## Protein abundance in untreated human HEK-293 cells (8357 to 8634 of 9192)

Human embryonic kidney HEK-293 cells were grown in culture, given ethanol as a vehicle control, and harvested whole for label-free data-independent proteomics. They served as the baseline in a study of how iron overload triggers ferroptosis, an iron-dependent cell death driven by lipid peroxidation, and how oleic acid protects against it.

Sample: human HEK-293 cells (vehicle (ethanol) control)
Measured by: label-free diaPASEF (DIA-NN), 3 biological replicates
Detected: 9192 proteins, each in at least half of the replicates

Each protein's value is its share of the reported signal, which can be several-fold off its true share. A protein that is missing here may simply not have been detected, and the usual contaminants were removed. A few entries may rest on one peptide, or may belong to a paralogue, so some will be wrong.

GALNT3 (Polypeptide N-acetylgalactosaminyltransferase 3) [Q14435] [6 ppm]
SPATA24 (Spermatogenesis-associated protein 24) [Q86W54] [6 ppm]
SDC1 (Syndecan-1) [P18827] [6 ppm]
GATA3 (Trans-acting T-cell-specific transcription factor GATA-3) [P23771] [6 ppm]
VAV3 (Guanine nucleotide exchange factor VAV3) [Q9UKW4] [6 ppm]
RAB27B (Ras-related protein Rab-27B) [O00194] [6 ppm]
SLC67A1 (Solute carrier family 67 member A1) [Q96BI1] [6 ppm]
MARCHF7 (E3 ubiquitin-protein ligase MARCHF7) [Q9H992] [6 ppm]
LAPTM4A (Lysosomal-associated transmembrane protein 4A) [Q15012] [6 ppm]
SAMD8 (Sphingomyelin synthase-related protein 1) [Q96LT4] [6 ppm]
PCSK5 (Proprotein convertase subtilisin/kexin type 5) [Q92824] [6 ppm]
TRAM2 (Translocating chain-associated membrane protein 2) [Q15035] [6 ppm]
PAIP2B (Polyadenylate-binding protein-interacting protein 2B) [Q9ULR5] [6 ppm]
ZNF536 (Zinc finger protein 536) [O15090] [6 ppm]
PDE8A (High affinity cAMP-specific and IBMX-insensitive 3',5'-cyclic phosphodiesterase 8A) [O60658] [6 ppm]
EAF1 (ELL-associated factor 1) [Q96JC9] [6 ppm]
TSPYL2 (Testis-specific Y-encoded-like protein 2) [Q9H2G4] [6 ppm]
SFR1 (Swi5-dependent recombination DNA repair protein 1 homolog) [Q86XK3] [6 ppm]
NDEL1 (Nuclear distribution protein nudE-like 1) [Q9GZM8] [6 ppm]
FANCM (Fanconi anemia group M protein) [Q8IYD8] [5.9 ppm]
ZMAT5 (Zinc finger matrin-type protein 5) [Q9UDW3] [5.9 ppm]
TRMT2B (tRNA (uracil-5-)-methyltransferase homolog B) [Q96GJ1] [5.9 ppm]
RCAN3 (Calcipressin-3) [Q9UKA8] [5.9 ppm]
ZNF696 (Zinc finger protein 696) [Q9H7X3] [5.9 ppm]
ZZZ3 (ZZ-type zinc finger-containing protein 3) [Q8IYH5] [5.9 ppm]
PLEKHG4 (Puratrophin-1) [Q58EX7] [5.9 ppm]
PACSIN1 (Protein kinase C and casein kinase substrate in neurons protein 1) [Q9BY11] [5.9 ppm]
TBC1D9 (TBC1 domain family member 9) [Q6ZT07] [5.9 ppm]
ENTPD6 (Ectonucleoside triphosphate diphosphohydrolase 6) [O75354] [5.9 ppm]
FRMD4A (FERM domain-containing protein 4A) [Q9P2Q2] [5.9 ppm]
ORAI1 (Calcium release-activated calcium channel protein 1) [Q96D31] [5.9 ppm]
NEU3 (Sialidase-3) [Q9UQ49] [5.9 ppm]
SENP5 (Sentrin-specific protease 5) [Q96HI0] [5.9 ppm]
ARHGEF10L (Rho guanine nucleotide exchange factor 10-like protein) [Q9HCE6] [5.9 ppm]
ARMCX1 (Armadillo repeat-containing X-linked protein 1) [Q9P291] [5.9 ppm]
THBS1 (Thrombospondin-1) [P07996] [5.9 ppm]
UVSSA (UV-stimulated scaffold protein A) [Q2YD98] [5.9 ppm]
HYCC2 (Hyccin 2) [Q8IXS8] [5.9 ppm]
ODAD2 (Outer dynein arm-docking complex subunit 2) [Q5T2S8] [5.9 ppm]
GUCY1A2 (Guanylate cyclase soluble subunit alpha-2) [P33402] [5.9 ppm]
PPM1J (Protein phosphatase 1J) [Q5JR12] [5.9 ppm]
GBP2 (Guanylate-binding protein 2) [P32456] [5.9 ppm]
GATA1 (Erythroid transcription factor) [P15976] [5.8 ppm]
FAM171A1 (Protein FAM171A1) [Q5VUB5] [5.8 ppm]
TTC31 (Tetratricopeptide repeat protein 31) [Q49AM3] [5.8 ppm]
CDK10 (Cyclin-dependent kinase 10) [Q15131] [5.8 ppm]
CTSF (Cathepsin F) [Q9UBX1] [5.8 ppm]
MINDY1 (Ubiquitin carboxyl-terminal hydrolase MINDY-1) [Q8N5J2] [5.8 ppm]
E2F5 (Transcription factor E2F5) [Q15329] [5.8 ppm]
FMN2 (Formin-2) [Q9NZ56] [5.8 ppm]
ARHGAP45 (Rho GTPase-activating protein 45) [Q92619] [5.8 ppm]
WDFY2 (WD repeat and FYVE domain-containing protein 2) [Q96P53] [5.8 ppm]
FUZ (Protein fuzzy homolog) [Q9BT04] [5.8 ppm]
CCDC71 (Coiled-coil domain-containing protein 71) [Q8IV32] [5.8 ppm]
TBX18 (T-box transcription factor TBX18) [O95935] [5.8 ppm]
PHLDA2 (Pleckstrin homology-like domain family A member 2) [Q53GA4] [5.8 ppm]
TYRO3 (Tyrosine-protein kinase receptor TYRO3) [Q06418] [5.8 ppm]
MAST4 (Microtubule-associated serine/threonine-protein kinase 4) [O15021] [5.8 ppm]
B3GNT2 (N-acetyllactosaminide beta-1,3-N-acetylglucosaminyltransferase 2) [Q9NY97] [5.8 ppm]
DLL1 (Delta-like protein 1) [O00548] [5.8 ppm]
TGM2 (Protein-glutamine gamma-glutamyltransferase 2) [P21980] [5.8 ppm]
ABCA3 (Phospholipid-transporting ATPase ABCA3) [Q99758] [5.8 ppm]
ALDH1A1 (Aldehyde dehydrogenase 1A1) [P00352] [5.8 ppm]
SLC47A1 (Multidrug and toxin extrusion protein 1) [Q96FL8] [5.8 ppm]
DTWD1 (tRNA-uridine aminocarboxypropyltransferase 1) [Q8N5C7] [5.7 ppm]
MDK (Midkine) [P21741] [5.7 ppm]
BET1L (BET1-like protein) [Q9NYM9] [5.7 ppm]
CEND1 (Cell cycle exit and neuronal differentiation protein 1) [Q8N111] [5.7 ppm]
RNF217 (E3 ubiquitin-protein ligase RNF217) [Q8TC41] [5.7 ppm]
ZYG11A (Protein zyg-11 homolog A) [Q6WRX3] [5.7 ppm]
UBALD2 (UBA-like domain-containing protein 2) [Q8IYN6] [5.7 ppm]
ZNF420 (Zinc finger protein 420) [Q8TAQ5] [5.7 ppm]
MAOB (Amine oxidase [flavin-containing] B) [P27338] [5.7 ppm]
GRIN1 (Glutamate receptor ionotropic, NMDA 1) [Q05586] [5.7 ppm]
SNX16 (Sorting nexin-16) [P57768] [5.7 ppm]
TMEM132A (Transmembrane protein 132A) [Q24JP5] [5.7 ppm]
ANTKMT (Adenine nucleotide translocase lysine N-methyltransferase) [Q9BQD7] [5.7 ppm]
ZBTB12 (Zinc finger and BTB domain-containing protein 12) [Q9Y330] [5.7 ppm]
ATP2B2 (Plasma membrane calcium-transporting ATPase 2) [Q01814] [5.7 ppm, found in 2 of 3]
ZBED6 (Zinc finger BED domain-containing protein 6) [P86452] [5.7 ppm]
BRCA2 (Breast cancer type 2 susceptibility protein) [P51587] [5.7 ppm]
ZNF254 (Zinc finger protein 254) [O75437] [5.7 ppm]
ARHGEF39 (Rho guanine nucleotide exchange factor 39) [Q8N4T4] [5.7 ppm]
PRDM4 (PR domain zinc finger protein 4) [Q9UKN5] [5.6 ppm]
SPATA31A1 (Spermatogenesis-associated protein 31A1) [Q5TZJ5] [5.6 ppm]
CES2 (Cocaine esterase) [O00748] [5.6 ppm]
RAB40C (Ras-related protein Rab-40C) [Q96S21] [5.6 ppm]
DGCR2 (Integral membrane protein DGCR2/IDD) [P98153] [5.6 ppm]
ARHGEF28 (Rho guanine nucleotide exchange factor 28) [Q8N1W1] [5.6 ppm]
REPS2 (RalBP1-associated Eps domain-containing protein 2) [Q8NFH8] [5.6 ppm]
SYBU (Syntabulin) [Q9NX95] [5.6 ppm]
IFFO2 (Intermediate filament family orphan 2) [Q5TF58] [5.6 ppm]
TSPAN33 (Tetraspanin-33) [Q86UF1] [5.6 ppm]
HEG1 (Protein HEG homolog 1) [Q9ULI3] [5.6 ppm]
TRIM3 (Tripartite motif-containing protein 3) [O75382] [5.6 ppm]
TMEM131L (Transmembrane protein 131-like) [A2VDJ0] [5.6 ppm]
PBX3 (Pre-B-cell leukemia transcription factor 3) [P40426] [5.6 ppm]
TTC39B (Tetratricopeptide repeat protein 39B) [Q5VTQ0] [5.6 ppm]
SLC25A29 (Mitochondrial basic amino acids transporter) [Q8N8R3] [5.6 ppm]
NT5C1A (Cytosolic 5'-nucleotidase 1A) [Q9BXI3] [5.6 ppm]
MBTPS1 (Membrane-bound transcription factor site-1 protease) [Q14703] [5.6 ppm]
ZNF184 (Zinc finger protein 184) [Q99676] [5.6 ppm]
RNF216 (E3 ubiquitin-protein ligase RNF216) [Q9NWF9] [5.6 ppm]
PITPNM1 (Membrane-associated phosphatidylinositol transfer protein 1) [O00562] [5.6 ppm]
ZNF620 (Zinc finger protein 620) [Q6ZNG0] [5.6 ppm]
ZDHHC18 (Palmitoyltransferase ZDHHC18) [Q9NUE0] [5.6 ppm]
ZDHHC4 (Palmitoyltransferase ZDHHC4) [Q9NPG8] [5.6 ppm]
RTL6 (Retrotransposon Gag-like protein 6) [Q6ICC9] [5.6 ppm]
TANK (TRAF family member-associated NF-kappa-B activator) [Q92844] [5.6 ppm]
EME1 (Structure-specific endonuclease subunit EME1) [Q96AY2] [5.6 ppm]
ATXN7 (Ataxin-7) [O15265] [5.6 ppm]
TCF4 (Transcription factor 4) [P15884] [5.5 ppm]
EEF2KMT (Protein-lysine N-methyltransferase EEF2KMT) [Q96G04] [5.5 ppm]
FGFR3 (Fibroblast growth factor receptor 3) [P22607] [5.5 ppm]
HPS4 (BLOC-3 complex member HPS4) [Q9NQG7] [5.5 ppm]
CD99L2 (CD99 antigen-like protein 2) [Q8TCZ2] [5.5 ppm]
PAQR3 (Progestin and adipoQ receptor family member 3) [Q6TCH7] [5.5 ppm]
PPP4R4 (Serine/threonine-protein phosphatase 4 regulatory subunit 4) [Q6NUP7] [5.5 ppm]
CYP2S1 (Cytochrome P450 2S1) [Q96SQ9] [5.5 ppm]
HLA-E (HLA class I histocompatibility antigen, alpha chain E) [P13747] [5.5 ppm]
RWDD3 (RWD domain-containing protein 3) [Q9Y3V2] [5.5 ppm]
GNPTG (N-acetylglucosamine-1-phosphotransferase subunit gamma) [Q9UJJ9] [5.5 ppm]
SHROOM1 (Protein Shroom1) [Q2M3G4] [5.5 ppm]
APBB2 (Amyloid beta precursor protein binding family B member 2) [Q92870] [5.5 ppm]
ZFP36L1 (mRNA decay activator protein ZFP36L1) [Q07352] [5.5 ppm]
SPRY1 (Protein sprouty homolog 1) [O43609] [5.5 ppm]
CBFA2T2 (Protein CBFA2T2) [O43439] [5.5 ppm]
CCPG1 (Cell cycle progression protein 1) [Q9ULG6] [5.5 ppm]
KDM4D (Lysine-specific demethylase 4D) [Q6B0I6] [5.5 ppm]
CNEP1R1 (Nuclear envelope phosphatase-regulatory subunit 1) [Q8N9A8] [5.5 ppm]
ZNF76 (Zinc finger protein 76) [P36508] [5.5 ppm]
KCTD6 (BTB/POZ domain-containing protein KCTD6) [Q8NC69] [5.5 ppm]
CD9 (CD9 antigen) [P21926] [5.4 ppm]
HIVEP2 (Transcription factor HIVEP2) [P31629] [5.4 ppm]
SERPINB2 (Plasminogen activator inhibitor 2) [P05120] [5.4 ppm]
FBH1 (F-box DNA helicase 1) [Q8NFZ0] [5.4 ppm]
ZSWIM9 (Uncharacterized protein ZSWIM9) [Q86XI8] [5.4 ppm]
SLC49A4 (Solute carrier family 49 member 4) [Q96SL1] [5.4 ppm]
PLEKHB2 (Pleckstrin homology domain-containing family B member 2) [Q96CS7] [5.4 ppm]
OSBPL5 (Oxysterol-binding protein-related protein 5) [Q9H0X9] [5.4 ppm]
PLAGL2 (Zinc finger protein PLAGL2) [Q9UPG8] [5.4 ppm]
DNAJB9 (DnaJ homolog subfamily B member 9) [Q9UBS3] [5.4 ppm]
SFXN5 (Sideroflexin-5) [Q8TD22] [5.4 ppm]
MFAP2 (Microfibrillar-associated protein 2) [P55001] [5.4 ppm]
WWC1 (Protein KIBRA) [Q8IX03] [5.4 ppm]
CEP295 (Centrosomal protein of 295 kDa) [Q9C0D2] [5.4 ppm]
ZSWIM6 (Zinc finger SWIM domain-containing protein 6) [Q9HCJ5] [5.4 ppm]
FUOM (Fucose mutarotase) [A2VDF0] [5.4 ppm]
RIGI (Antiviral innate immune response receptor RIG-I) [O95786] [5.4 ppm]
ZSWIM7 (Zinc finger SWIM domain-containing protein 7) [Q19AV6] [5.4 ppm]
BMPR1A (Bone morphogenetic protein receptor type-1A) [P36894] [5.4 ppm]
LRP5 (Low-density lipoprotein receptor-related protein 5) [O75197] [5.4 ppm]
PMS2P3 (Putative postmeiotic segregation increased 2-like protein 3) [Q13401] [5.4 ppm, found in 2 of 3]
CEMIP (Cell migration-inducing and hyaluronan-binding protein) [Q8WUJ3] [5.3 ppm]
TSPAN7 (Tetraspanin-7) [P41732] [5.3 ppm]
PLAG1 (Zinc finger protein PLAG1) [Q6DJT9] [5.3 ppm]
ALPL (Alkaline phosphatase, tissue-nonspecific isozyme) [P05186] [5.3 ppm]
DSC2 (Desmocollin-2) [Q02487] [5.3 ppm]
ABHD3 (Phospholipase ABHD3) [Q8WU67] [5.3 ppm]
TOB2 (Protein Tob2) [Q14106] [5.3 ppm]
ADGRG2 (Adhesion G-protein coupled receptor G2) [Q8IZP9] [5.3 ppm]
SGO2 (Shugoshin 2) [Q562F6] [5.3 ppm]
FZR1 (Fizzy-related protein homolog) [Q9UM11] [5.3 ppm]
ASAP3 (Arf-GAP with SH3 domain, ANK repeat and PH domain-containing protein 3) [Q8TDY4] [5.3 ppm]
ADCK1 (AarF domain-containing protein kinase 1) [Q86TW2] [5.3 ppm]
TCF7L2 (Transcription factor 7-like 2) [Q9NQB0] [5.3 ppm]
UNC5C (Netrin receptor UNC5C) [O95185] [5.3 ppm]
BEND7 (BEN domain-containing protein 7) [Q8N7W2] [5.3 ppm]
JMJD8 (JmjC domain-containing protein 8) [Q96S16] [5.3 ppm]
HOXB9 (Homeobox protein Hox-B9) [P17482] [5.3 ppm]
PPP1R15B (Protein phosphatase 1 regulatory subunit 15B) [Q5SWA1] [5.2 ppm]
ZFHX3 (Zinc finger homeobox protein 3) [Q15911] [5.2 ppm]
GPM6B (Neuronal membrane glycoprotein M6-b) [Q13491] [5.2 ppm, found in 2 of 3]
MTUS1 (Microtubule-associated tumor suppressor 1) [Q9ULD2] [5.2 ppm]
LEPROT (Leptin receptor gene-related protein) [O15243] [5.2 ppm]
TAFAZZIN (Tafazzin) [Q16635] [5.2 ppm]
GALNT6 (Polypeptide N-acetylgalactosaminyltransferase 6) [Q8NCL4] [5.2 ppm]
MCPH1 (Microcephalin) [Q8NEM0] [5.2 ppm]
ANKRD13B (Ankyrin repeat domain-containing protein 13B) [Q86YJ7] [5.2 ppm]
TOMM7 (Mitochondrial import receptor subunit TOM7 homolog) [Q9P0U1] [5.2 ppm]
RNF145 (RING finger protein 145) [Q96MT1] [5.2 ppm]
USP53 (Ubiquitin carboxyl-terminal hydrolase 53) [Q70EK8] [5.2 ppm]
ZNF280D (Zinc finger protein 280D) [Q6N043] [5.2 ppm]
ZNF32 (Zinc finger protein 32) [P17041] [5.2 ppm]
AEN (Apoptosis-enhancing nuclease) [Q8WTP8] [5.2 ppm]
GALNT4 (Polypeptide N-acetylgalactosaminyltransferase 4) [Q8N4A0] [5.2 ppm]
GNPTAB (N-acetylglucosamine-1-phosphotransferase subunits alpha/beta) [Q3T906] [5.2 ppm]
DISC1 (Disrupted in schizophrenia 1 protein) [Q9NRI5] [5.2 ppm]
ELAC1 (Zinc phosphodiesterase ELAC protein 1) [Q9H777] [5.2 ppm]
INTU (Protein inturned) [Q9ULD6] [5.2 ppm]
HSPB8 (Heat shock protein beta-8) [Q9UJY1] [5.1 ppm]
PSMB9 (Proteasome subunit beta type-9) [P28065] [5.1 ppm]
AUTS2 (Autism susceptibility gene 2 protein) [Q8WXX7] [5.1 ppm]
CRACR2A (EF-hand calcium-binding domain-containing protein 4B) [Q9BSW2] [5.1 ppm]
GREB1L (GREB1-like protein) [Q9C091] [5.1 ppm]
PLCE1 (1-phosphatidylinositol 4,5-bisphosphate phosphodiesterase epsilon-1) [Q9P212] [5.1 ppm]
NAIF1 (Nuclear apoptosis-inducing factor 1) [Q69YI7] [5.1 ppm]
FBXL8 (F-box/LRR-repeat protein 8) [Q96CD0] [5.1 ppm]
TMEM62 (Transmembrane protein 62) [Q0P6H9] [5.1 ppm]
ENTPD7 (Ectonucleoside triphosphate diphosphohydrolase 7) [Q9NQZ7] [5.1 ppm]
ZC3H3 (Zinc finger CCCH domain-containing protein 3) [Q8IXZ2] [5.1 ppm]
PIGQ (Phosphatidylinositol N-acetylglucosaminyltransferase subunit Q) [Q9BRB3] [5.1 ppm]
TM7SF3 (Transmembrane 7 superfamily member 3) [Q9NS93] [5.1 ppm]
MXI1 (Max-interacting protein 1) [P50539] [5.1 ppm]
TBC1D20 (TBC1 domain family member 20) [Q96BZ9] [5.1 ppm]
ZNF431 (Zinc finger protein 431) [Q8TF32] [5.1 ppm]
KAT6B (Histone acetyltransferase KAT6B) [Q8WYB5] [5.1 ppm]
G2E3 (G2/M phase-specific E3 ubiquitin-protein ligase) [Q7L622] [5.1 ppm]
PSMC3IP (Homologous-pairing protein 2 homolog) [Q9P2W1] [5.1 ppm]
ZNF3 (Zinc finger protein 3) [P17036] [5.1 ppm]
ABHD15 (Protein ABHD15) [Q6UXT9] [5.1 ppm]
DTD2 (D-aminoacyl-tRNA deacylase 2) [Q96FN9] [5.1 ppm]
S100A16 (Protein S100-A16) [Q96FQ6] [5.1 ppm]
ERN1 (Serine/threonine-protein kinase/endoribonuclease IRE1) [O75460] [5 ppm]
ARHGAP39 (Rho GTPase-activating protein 39) [Q9C0H5] [5 ppm]
ZDHHC14 (Palmitoyltransferase ZDHHC14) [Q8IZN3] [5 ppm]
TMEM175 (Endosomal/lysosomal proton channel TMEM175) [Q9BSA9] [5 ppm]
SERPINB8 (Serpin B8) [P50452] [5 ppm]
WWC3 (Protein WWC3) [Q9ULE0] [5 ppm]
NECTIN3 (Nectin-3) [Q9NQS3] [5 ppm]
EEF1AKMT1 (EEF1A lysine methyltransferase 1) [Q8WVE0] [5 ppm]
SLC25A26 (Mitochondrial S-adenosylmethionine carrier protein) [Q70HW3] [5 ppm, found in 2 of 3]
KIAA0753 (Protein moonraker) [Q2KHM9] [5 ppm]
KICS2 (KICSTOR subunit 2) [Q96MD2] [5 ppm]
TINF2 (TERF1-interacting nuclear factor 2) [Q9BSI4] [5 ppm]
B4GALNT3 (Beta-1,4-N-acetylgalactosaminyltransferase 3) [Q6L9W6] [5 ppm]
RNF187 (E3 ubiquitin-protein ligase RNF187) [Q5TA31] [5 ppm]
CNTROB (Centrobin) [Q8N137] [5 ppm]
IL6ST (Interleukin-6 receptor subunit beta) [P40189] [4.9 ppm]
CDC42BPG (Serine/threonine-protein kinase MRCK gamma) [Q6DT37] [4.9 ppm]
RAB15 (Ras-related protein Rab-15) [P59190] [4.9 ppm]
ST3GAL6 (Type 2 lactosamine alpha-2,3-sialyltransferase) [Q9Y274] [4.9 ppm]
ABCA5 (Cholesterol transporter ABCA5) [Q8WWZ7] [4.9 ppm]
THEMIS2 (Protein THEMIS2) [Q5TEJ8] [4.9 ppm]
STOML1 (Stomatin-like protein 1) [Q9UBI4] [4.9 ppm]
BAZ2B (Bromodomain adjacent to zinc finger domain protein 2B) [Q9UIF8] [4.9 ppm]
CLOCK (Circadian locomoter output cycles protein kaput) [O15516] [4.9 ppm]
SECTM1 (Secreted and transmembrane protein 1) [Q8WVN6] [4.9 ppm]
FRMD5 (FERM domain-containing protein 5) [Q7Z6J6] [4.9 ppm]
OCC1 (Overexpressed in colon carcinoma 1 protein) [Q8TAD7] [4.9 ppm]
DPY19L4 (Probable C-mannosyltransferase DPY19L4) [Q7Z388] [4.9 ppm]
ZNF791 (Zinc finger protein 791) [Q3KP31] [4.9 ppm]
DCLRE1A (DNA cross-link repair 1A protein) [Q6PJP8] [4.9 ppm]
SULF2 (Extracellular sulfatase Sulf-2) [Q8IWU5] [4.9 ppm]
DUSP7 (Dual specificity protein phosphatase 7) [Q16829] [4.8 ppm]
CBY1 (Protein chibby homolog 1) [Q9Y3M2] [4.8 ppm]
ST6GAL1 (Beta-galactoside alpha-2,6-sialyltransferase 1) [P15907] [4.8 ppm]
ITPRIPL2 (Inositol 1,4,5-trisphosphate receptor-interacting protein-like 2) [Q3MIP1] [4.8 ppm]
SORCS1 (VPS10 domain-containing receptor SorCS1) [Q8WY21] [4.8 ppm]
NSUN3 (tRNA (cytosine(34)-C(5))-methyltransferase, mitochondrial) [Q9H649] [4.8 ppm]
SUSD1 (Sushi domain-containing protein 1) [Q6UWL2] [4.8 ppm]
HERPUD1 (Homocysteine-responsive endoplasmic reticulum-resident ubiquitin-like domain member 1 protein) [Q15011] [4.8 ppm]
ASB7 (Ankyrin repeat and SOCS box protein 7) [Q9H672] [4.8 ppm]
MME (Neprilysin) [P08473] [4.8 ppm]
BICC1 (Protein bicaudal C homolog 1) [Q9H694] [4.8 ppm]
CGREF1 (Cell growth regulator with EF hand domain protein 1) [Q99674] [4.8 ppm]
RIPK4 (Receptor-interacting serine/threonine-protein kinase 4) [P57078] [4.8 ppm]
FBN1 (Fibrillin-1) [P35555] [4.8 ppm]
NACA4P (Putative nascent polypeptide-associated complex subunit alpha-like protein) [Q9BZK3] [4.7 ppm]
ZCCHC7 (Zinc finger CCHC domain-containing protein 7) [Q8N3Z6] [4.7 ppm]
SYS1 (Protein SYS1 homolog) [Q8N2H4] [4.7 ppm]
ARID4A (AT-rich interactive domain-containing protein 4A) [P29374] [4.7 ppm]
COP1 (E3 ubiquitin-protein ligase COP1) [Q8NHY2] [4.7 ppm]
ZNF564 (Zinc finger protein 564) [Q8TBZ8] [4.7 ppm]
FAM111A (Serine protease FAM111A) [Q96PZ2] [4.7 ppm, found in 2 of 3]
FAM117A (Protein FAM117A) [Q9C073] [4.7 ppm]
ELF4 (ETS-related transcription factor Elf-4) [Q99607] [4.7 ppm]
TESK2 (Dual specificity testis-specific protein kinase 2) [Q96S53] [4.7 ppm]
ACVR1B (Activin receptor type-1B) [P36896] [4.7 ppm]
PAQR4 (Progestin and adipoQ receptor family member 4) [Q8N4S7] [4.7 ppm]
CEBPA (CCAAT/enhancer-binding protein alpha) [P49715] [4.7 ppm, found in 2 of 3]
METTL25B (Methyltransferase-like protein 25B) [Q96FB5] [4.7 ppm]
ZBTB47 (Zinc finger and BTB domain-containing protein 47) [Q9UFB7] [4.7 ppm]
CDC42EP2 (Cdc42 effector protein 2) [O14613] [4.7 ppm]
TMEM87B (Transmembrane protein 87B) [Q96K49] [4.7 ppm]
USP31 (Ubiquitin carboxyl-terminal hydrolase 31) [Q70CQ4] [4.7 ppm]
KLHL5 (Kelch-like protein 5) [Q96PQ7] [4.7 ppm]
LIAS (Lipoyl synthase, mitochondrial) [O43766] [4.7 ppm]